# Fdx2 (Adrenodoxin-like protein 2, mitochondrial) in Drosophila melanogaster

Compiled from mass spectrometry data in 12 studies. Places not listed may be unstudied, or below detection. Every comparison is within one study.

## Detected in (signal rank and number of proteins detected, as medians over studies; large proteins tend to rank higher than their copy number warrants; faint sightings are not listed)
whole body; rank 980 of 3100 (3 studies, 760 to 1400)
larva; rank 1400 of 5100 (2 studies)
prepupa; rank 1700 of 6900 (1 study)
testis; rank 2200 of 5700 (1 study)
head; rank 2400 of 5300 (3 studies, 2100 to 2400)
flight muscle; rank 1600 of 2200 (1 study)
S2R+ cells; rank 2900 of 4200 (1 study)

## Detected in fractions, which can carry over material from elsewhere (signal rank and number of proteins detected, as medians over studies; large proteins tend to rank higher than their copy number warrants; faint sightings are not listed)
L2-4 cells, membranes; rank 1000 of 3900 (1 study)

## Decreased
salm knockdown vs wild type, in indirect flight muscles of adult Drosophila melanogaster: 1.6-fold (n=2)

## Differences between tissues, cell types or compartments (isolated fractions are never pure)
jump muscle vs flight muscle, in Drosophila melanogaster: 1.8-fold lower (n=2)